Title: DG 44:1

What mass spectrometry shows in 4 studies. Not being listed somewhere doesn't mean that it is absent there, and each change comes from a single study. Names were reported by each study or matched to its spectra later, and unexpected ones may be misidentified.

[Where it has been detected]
- sciatic nerve (Mus musculus) — 2 studies
- Huh7 cells (Homo sapiens) — 1 study
- Huh-7 Lok cells (Homo sapiens) — 1 study
- hepatocytes (Homo sapiens) — 1 study
- dorsal root ganglion (Mus musculus) — 1 study
- blood plasma (Mus musculus) — 1 study

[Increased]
- dorsal root ganglia of male C57BL/6 mice; diet reversal to 10% fat vs continued high-fat diet, at 24 weeks: 2.1-fold (n=10)
- cultured primary human hepatocytes; fatty acid-enriched medium vs untreated: 2.6-fold (n=4)

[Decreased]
- dorsal root ganglia of male C57BL/6 mice; high-fat diet vs control diet, at 16 weeks: 2.1-fold (n=10)
- dorsal root ganglia of male C57BL/6 mice; high-fat diet vs control diet, at 24 weeks: 2.2-fold (n=10)